## Aedes aegypti ATP synthase subunit O, mitochondrial (5573968)

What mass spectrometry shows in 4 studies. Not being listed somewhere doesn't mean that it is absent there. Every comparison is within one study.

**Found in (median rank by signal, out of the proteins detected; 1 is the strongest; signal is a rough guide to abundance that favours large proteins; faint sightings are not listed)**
- adult female  rank 19 of 450 (1 study)
- midgut  rank 55 of 2900 (1 study)
- larva  rank 93 of 860 (1 study)
- testis (Aedes aegypti with Wolbachia pipientis)  rank 410 of 2400 (1 study)
- embryo (Aedes aegypti with Wolbachia pipientis)  rank 330 of 1000 (1 study)
- Aag-2 cells (Aedes aegypti with Chikungunya virus)  rank 410 of 1300 (1 study)
- Aag-2 cells  rank 520 of 1400 (1 study)